**Staphylococcus aureus SAOUHSC_01383 (Oligopeptidase F) [Q2FYQ2]**

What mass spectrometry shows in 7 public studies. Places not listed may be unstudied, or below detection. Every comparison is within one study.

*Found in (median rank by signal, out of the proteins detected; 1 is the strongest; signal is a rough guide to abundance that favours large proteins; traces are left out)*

* cultured cells | rank 430 of 1500 (6 studies, 290 to 660)

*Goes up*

* ciprofloxacin-resistant Staphylococcus aureus (strain NCTC 8325 background) | A549 cell infection environment vs TSB medium | 1.6× (n=3)

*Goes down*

* Staphylococcus aureus USA300 JE2 strains grown in Mueller-Hinton broth | monensin-resistant mutant 3 vs susceptible parent strain | 1.5× (n=2)
* Staphylococcus aureus NCTC 8325 bacteria adhered to 3D-printed Ti-6Al-4V ELI surfaces for 8 h | TiO2 nanotube surface vs plain 3D-printed titanium surface | 1.7× (n=3)